Protein content of human iPSC-derived astrocytes, JC polyomavirus-infected and mock-infected cultures combined [1-270 of 7570]

Astrocytes were differentiated from human induced pluripotent stem cells via neural progenitors. Cultures were then infected with the JC polyomavirus Mad-1 strain, which causes progressive multifocal leukoencephalopathy in immunosuppressed people, or mock-infected. Whole-cell lysates were collected between 3 and 21 days later. This page pools infected and mock-infected cultures from all time points, so it describes the general astrocyte proteome rather than the effect of infection.

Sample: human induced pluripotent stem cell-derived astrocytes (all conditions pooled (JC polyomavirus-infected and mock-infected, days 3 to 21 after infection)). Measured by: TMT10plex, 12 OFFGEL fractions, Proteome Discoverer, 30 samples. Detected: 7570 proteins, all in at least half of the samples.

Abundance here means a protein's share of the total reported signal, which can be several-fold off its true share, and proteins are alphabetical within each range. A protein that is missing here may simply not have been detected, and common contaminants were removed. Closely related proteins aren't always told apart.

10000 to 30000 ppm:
Gene	Accession	Name
FLNA	P21333	Filamin-A
MYH9	P35579	Myosin-9
VIM	P08670	Vimentin

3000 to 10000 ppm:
Gene	Accession	Name
ACTA2	P62736	Actin, aortic smooth muscle
ACTB	A0A6Q8PFE4	Actin, cytoplasmic 1
ACTN4	O43707	Alpha-actinin-4
AHNAK	Q09666	Neuroblast differentiation-associated protein AHNAK
ANXA2	P07355	Annexin A2
ANXA5	P08758	Annexin A5
ANXA6	P08133	Annexin A6
CANX	P27824	Calnexin
CFL1	E9PK25	Cofilin, non-muscle isoform
DYNC1H1	Q14204	Cytoplasmic dynein 1 heavy chain 1
EEF1A1	P68104	Elongation factor 1-alpha 1
EEF2	P13639	Elongation factor 2
ENO1	P06733	Alpha-enolase
FLNB	O75369	Filamin-B
FLNC	Q14315	Filamin-C
H2BC18	Q5QNW6	Histone H2B type 2-F
H3C1	P68431	Histone H3.1
H4C1	P62805	Histone H4
HSP90AB1	P08238	Heat shock protein HSP 90-beta
HSP90B1	P14625	Endoplasmin
HSPA5	P11021	Endoplasmic reticulum chaperone BiP
HSPA8	P11142	Heat shock cognate 71 kDa protein
LMNA	A0A6Q8PFJ0	Prelamin-A/C
MAP1B	P46821	Microtubule-associated protein 1B
MSN	P26038	Moesin
NES	P48681	Nestin
P4HB	P07237	Protein disulfide-isomerase
PKM	P14618	Pyruvate kinase PKM
PLEC	Q15149	Plectin
PRKDC	P78527	DNA-dependent protein kinase catalytic subunit
SPTAN1	A0A0D9SGF6	Spectrin alpha chain, non-erythrocytic 1
TAGLN	Q01995	Transgelin
TLN1	Q9Y490	Talin-1
TPM1	P09493	Tropomyosin alpha-1 chain
TUBA1C	F5H5D3	Tubulin alpha chain
VCL	P18206	Vinculin
YWHAZ	P63104	14-3-3 protein zeta/delta

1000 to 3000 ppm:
Gene	Accession	Protein
ACTN1	P12814	Alpha-actinin-1
AHNAK2	Q8IVF2	Protein AHNAK2
AKAP12	Q02952	A-kinase anchor protein 12
ALDOA	P04075	Fructose-bisphosphate aldolase A
ANXA1	P04083	Annexin A1
AP1B1	Q10567	AP-1 complex subunit beta-1
ATP5F1A	P25705	ATP synthase F(1) complex subunit alpha, mitochondrial
ATP5F1B	P06576	ATP synthase F(1) complex subunit beta, mitochondrial
CALD1	Q05682	Caldesmon
CALM3	P0DP25	Calmodulin-3
CALR	P27797	Calreticulin
CAND1	Q86VP6	Cullin-associated NEDD8-dissociated protein 1
CAP1	Q01518	Adenylyl cyclase-associated protein 1
CCT3	P49368	T-complex protein 1 subunit gamma
CCT8	P50990	T-complex protein 1 subunit theta
CKAP4	Q07065	Cytoskeleton-associated protein 4
CKB	P12277	Creatine kinase B-type
CLTC	A0A087WVQ6	Clathrin heavy chain
COL1A1	P02452	Collagen alpha-1(I) chain
COPA	P53621	Coatomer subunit alpha
CORO1C	Q9ULV4	Coronin-1C
COTL1	Q14019	Coactosin-like protein
CTNNA1	P35221	Catenin alpha-1
CTTN	Q14247	Src substrate cortactin
DBN1	Q16643	Drebrin
DDX17	A0A5H1ZRQ2	RNA helicase
DHX9	Q08211	ATP-dependent RNA helicase A
DPYSL3	Q14195	Dihydropyrimidinase-related protein 3
DSTN	P60981	Destrin
EEF1G	P26641	Elongation factor 1-gamma
EIF4A1	P60842	Eukaryotic initiation factor 4A-I
EIF5A	I3L397	Eukaryotic translation initiation factor 5A
EZR	P15311	Ezrin
FASN	P49327	Fatty acid synthase
FSCN1	Q16658	Fascin
GAPDH	P04406	Glyceraldehyde-3-phosphate dehydrogenase
GDI2	P50395	Rab GDP dissociation inhibitor beta
GSN	P06396	Gelsolin
H1-4	P10412	Histone H1.4
HADHA	H0YFD6	Enoyl-CoA hydratase
HK1	P19367	Hexokinase-1
HLA-DRB1	P01911	HLA class II histocompatibility antigen, DRB1 beta chain
HMGB1	P09429	High mobility group protein B1
HNRNPA2B1	P22626	Heterogeneous nuclear ribonucleoproteins A2/B1
HNRNPC	B4DY08	Heterogeneous nuclear ribonucleoproteins C1/C2
HNRNPK	P61978	Heterogeneous nuclear ribonucleoprotein K
HNRNPM	P52272	Heterogeneous nuclear ribonucleoprotein M
HNRNPR	O43390	Heterogeneous nuclear ribonucleoprotein R
HNRNPU	Q00839	Heterogeneous nuclear ribonucleoprotein U
HSP90AA1	P07900	Heat shock protein HSP 90-alpha
HSPA4	P34932	Heat shock 70 kDa protein 4
HSPA9	P38646	Stress-70 protein, mitochondrial
HSPB1	P04792	Heat shock protein beta-1
HSPD1	P10809	60 kDa heat shock protein, mitochondrial
HSPE1	P61604	10 kDa heat shock protein, mitochondrial
HYOU1	Q9Y4L1	Hypoxia up-regulated protein 1
IQGAP1	P46940	Ras GTPase-activating-like protein IQGAP1
KHSRP	Q92945	Far upstream element-binding protein 2
KIF5B	P33176	Kinesin-1 heavy chain
KTN1	Q86UP2	Kinectin
LASP1	Q14847	LIM and SH3 domain protein 1
LDHB	A0A5F9ZHM4	L-lactate dehydrogenase
LGALS1	P09382	Galectin-1
LMNB1	P20700	Lamin-B1
LRP1	Q07954	Prolow-density lipoprotein receptor-related protein 1
MACF1	H3BPE1	Microtubule-actin cross-linking factor 1, isoforms 1/2/3/5
MAP4	E7EVA0	Microtubule-associated protein
MDH1	A0A5K1VW95	Malate dehydrogenase
MDH2	P40926	Malate dehydrogenase, mitochondrial
MTHFD1	P11586	C-1-tetrahydrofolate synthase, cytoplasmic
MYH10	P35580	Myosin-10
MYL6	G3V1V0	Myosin light polypeptide 6
MYOF	Q9NZM1	Myoferlin
NCL	P19338	Nucleolin
NME1-NME2	Q32Q12	Nucleoside diphosphate kinase
NONO	Q15233	Non-POU domain-containing octamer-binding protein
NPM1	P06748	Nucleophosmin
PARK7	Q99497	Parkinson disease protein 7
PDIA3	P30101	Protein disulfide-isomerase A3
PDIA4	P13667	Protein disulfide-isomerase A4
PFN1	P07737	Profilin-1
PGAM1	P18669	Phosphoglycerate mutase 1
PGK1	P00558	Phosphoglycerate kinase 1
PPIA	P62937	Peptidyl-prolyl cis-trans isomerase A
PPIB	P23284	Peptidyl-prolyl cis-trans isomerase B
PPP2R1A	P30153	Serine/threonine-protein phosphatase 2A 65 kDa regulatory subunit A alpha isoform
PRDX1	Q06830	Peroxiredoxin-1
PRDX2	P32119	Peroxiredoxin-2
PSAP	P07602	Prosaposin
PYGB	P11216	Glycogen phosphorylase, brain form
RBMX	P38159	RNA-binding motif protein, X chromosome
RPL12	P30050	Large ribosomal subunit protein uL11
RPL23A	P62750	Large ribosomal subunit protein uL23
RPL3	P39023	Large ribosomal subunit protein uL3
RPL4	P36578	Large ribosomal subunit protein uL4
RPL6	Q02878	Large ribosomal subunit protein eL6
RPL7	P18124	Large ribosomal subunit protein uL30
RPL7A	P62424	Large ribosomal subunit protein eL8
RPN1	P04843	Dolichyl-diphosphooligosaccharide--protein glycosyltransferase subunit 1
RPS2	P15880	Small ribosomal subunit protein uS5
RPS27A	P62979	Ubiquitin-ribosomal protein eS31 fusion protein
RPS3	P23396	Small ribosomal subunit protein uS3
RPS3A	P61247	Small ribosomal subunit protein eS1
RPS9	P46781	Small ribosomal subunit protein uS4
RRBP1	Q9P2E9	Ribosome-binding protein 1
SERPINH1	P50454	Serpin H1
SFPQ	P23246	Splicing factor, proline- and glutamine-rich
SLC25A5	P05141	ADP/ATP translocase 2
SPARC	P09486	SPARC
SPTBN1	Q01082	Spectrin beta chain, non-erythrocytic 1
STIP1	P31948	Stress-induced-phosphoprotein 1
SYNM	O15061	Synemin
TALDO1	P37837	Transaldolase
TKT	P29401	Transketolase
TPI1	P60174	Triosephosphate isomerase
TPM3	P06753	Tropomyosin alpha-3 chain
TPM4	P67936	Tropomyosin alpha-4 chain
TUBB2A	Q13885	Tubulin beta-2A chain
UBA1	P22314	Ubiquitin-like modifier-activating enzyme 1
VCP	P55072	Transitional endoplasmic reticulum ATPase
VDAC1	P21796	Non-selective voltage-gated ion channel VDAC1
WDR1	O75083	WD repeat-containing protein 1
XRCC5	P13010	X-ray repair cross-complementing protein 5
XRCC6	P12956	X-ray repair cross-complementing protein 6
YARS1	P54577	Tyrosine--tRNA ligase, cytoplasmic
YWHAE	P62258	14-3-3 protein epsilon
YWHAG	P61981	14-3-3 protein gamma

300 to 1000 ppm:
Symbol	Protein id	Protein
AARS1	A0A6Q8PF33	Alanine--tRNA ligase
ACLY	P53396	ATP-citrate synthase
AHCY	P23526	Adenosylhomocysteinase
AP2A1	O95782	AP-2 complex subunit alpha-1
ARHGDIA	P52565	Rho GDP-dissociation inhibitor 1
ARPC2	O15144	Actin-related protein 2/3 complex subunit 2
ATP1A1	P05023	Sodium/potassium-transporting ATPase subunit alpha-1
BCAP31	P51572	B-cell receptor-associated protein 31
BZW1	Q7L1Q6	eIF5-mimic protein 2
CAPZB	B1AK88	F-actin-capping protein subunit beta
CCT2	P78371	T-complex protein 1 subunit beta
CCT4	P50991	T-complex protein 1 subunit delta
CCT5	P48643	T-complex protein 1 subunit epsilon
CCT6A	P40227	T-complex protein 1 subunit zeta
CCT7	Q99832	T-complex protein 1 subunit eta
CD44	P16070	CD44 antigen
CKAP5	Q14008	Cytoskeleton-associated protein 5
CLIC1	O00299	Chloride intracellular channel protein 1
CLTA	P09496	Clathrin light chain A
CNN3	Q15417	Calponin-3
COPB1	P53618	Coatomer subunit beta
COPB2	P35606	Coatomer subunit beta'
CTSD	A0A1B0GVD5	Cathepsin D
DDX1	Q92499	ATP-dependent RNA helicase DDX1
DDX39B	Q13838	Spliceosome RNA helicase DDX39B
DPYSL2	A0A1C7CYX9	Dihydropyrimidinase-related protein 2
DST	Q03001	Dystonin
EEA1	Q15075	Early endosome antigen 1
EIF3A	Q14152	Eukaryotic translation initiation factor 3 subunit A
EPRS1	P07814	Bifunctional glutamate/proline--tRNA ligase
FKBP10	Q96AY3	Peptidyl-prolyl cis-trans isomerase FKBP10
G6PD	P11413	Glucose-6-phosphate 1-dehydrogenase
GANAB	Q14697	Neutral alpha-glucosidase AB
GARS1	A0A6Q8PGA8	Diadenosine tetraphosphate synthetase
GCN1	Q92616	Stalled ribosome sensor GCN1
GLG1	Q92896	Golgi apparatus protein 1
GLUD1	P00367	Glutamate dehydrogenase 1, mitochondrial
GPI	P06744	Glucose-6-phosphate isomerase
H1-5	P16401	Histone H1.5
H2BC26	Q8N257	Histone H2B type 3-B
HDLBP	A0A024R4E5	High density lipoprotein binding protein (Vigilin), isoform CRA_a
HNRNPA1	F8W6I7	Helix-destabilizing protein
HNRNPD	Q14103	Heterogeneous nuclear ribonucleoprotein D0
HSPA1B	A0A0G2JIW1	Heat shock 70 kDa protein 1B
HSPH1	Q92598	Heat shock protein 105 kDa
IARS1	P41252	Isoleucine--tRNA ligase, cytoplasmic
IDH1	O75874	Isocitrate dehydrogenase [NADP] cytoplasmic
ILF3	Q12906	Interleukin enhancer-binding factor 3
IMMT	Q16891	MICOS complex subunit MIC60
IPO5	O00410	Importin-5
LAMB1	P07942	Laminin subunit beta-1
LAMC1	P11047	Laminin subunit gamma-1
LARS1	A0A6I8PIV1	Leucyl-tRNA synthetase
LGALS3	P17931	Galectin-3
LIMA1	Q9UHB6	LIM domain and actin-binding protein 1
LMNB2	Q03252	Lamin-B2
LRPPRC	P42704	Leucine-rich PPR motif-containing protein, mitochondrial
MAP1A	E9PGC8	Microtubule-associated protein 1A
MAP2	P11137	Microtubule-associated protein 2
MATR3	A8MXP9	Matrin-3
NAP1L4	Q99733	Nucleosome assembly protein 1-like 4
NPEPPS	E9PLK3	Aminopeptidase
NUMA1	Q14980	Nuclear mitotic apparatus protein 1
PABPC1	A0A087WTT1	Polyadenylate-binding protein
PALLD	Q8WX93	Palladin
PARP1	P09874	Poly [ADP-ribose] polymerase 1
PCBP1	Q15365	Poly(rC)-binding protein 1
PDIA6	Q15084	Protein disulfide-isomerase A6
PEBP1	P30086	Phosphatidylethanolamine-binding protein 1
PFN2	C9J0J7	Profilin
PGD	P52209	6-phosphogluconate dehydrogenase, decarboxylating
PHGDH	O43175	D-3-phosphoglycerate dehydrogenase
PLIN3	O60664	Perilipin-3
PLS3	P13797	Plastin-3
PRPF8	Q6P2Q9	Pre-mRNA-processing-splicing factor 8
PSAT1	Q9Y617	Phosphoserine aminotransferase
PSMD1	Q99460	26S proteasome non-ATPase regulatory subunit 1
RAB10	P61026	Ras-related protein Rab-10
RAB1A	P62820	Ras-related protein Rab-1A
RACK1	P63244	Small ribosomal subunit protein RACK1
RDX	A0A2R8Y5S7	Radixin
RNH1	P13489	Ribonuclease inhibitor
RPL21	P46778	Large ribosomal subunit protein eL21
RPL5	P46777	Large ribosomal subunit protein uL18
RPLP0	P05388	Large ribosomal subunit protein uL10
RPS11	P62280	Small ribosomal subunit protein uS17
RPS13	P62277	Small ribosomal subunit protein uS15
RPS18	P62269	Small ribosomal subunit protein uS13
RPS4X	P62701	Small ribosomal subunit protein eS4, X isoform
RPS6	P62753	Small ribosomal subunit protein eS6
SEPTIN11	D6RER5	Septin-11
SEPTIN2	Q15019	Septin-2
SEPTIN7	Q16181	Septin-7
SND1	Q7KZF4	Staphylococcal nuclease domain-containing protein 1
SNRNP200	O75643	U5 small nuclear ribonucleoprotein 200 kDa helicase
SSB	P05455	Lupus La protein
STMN1	P16949	Stathmin
TCP1	P17987	T-complex protein 1 subunit alpha
TPR	P12270	Nucleoprotein TPR
TRIM28	Q13263	Transcription intermediary factor 1-beta
TUFM	P49411	Elongation factor Tu, mitochondrial
UGP2	Q16851	UTP--glucose-1-phosphate uridylyltransferase
VDAC2	P45880	Non-selective voltage-gated ion channel VDAC2

The most abundant proteins are largely cytoskeletal: vimentin, filamins, non-muscle myosin-9, plectin, AHNAK, tubulin and actin. Nestin, an intermediate filament typical of neural progenitors and immature or reactive astrocytes, ranks near the top. Smooth-muscle actin and transgelin also rank high, which is common for astrocytes grown in culture. Values are each protein's share of the total signal, not absolute amounts. The replicates are repeated cultures of astrocytes derived from only two donors.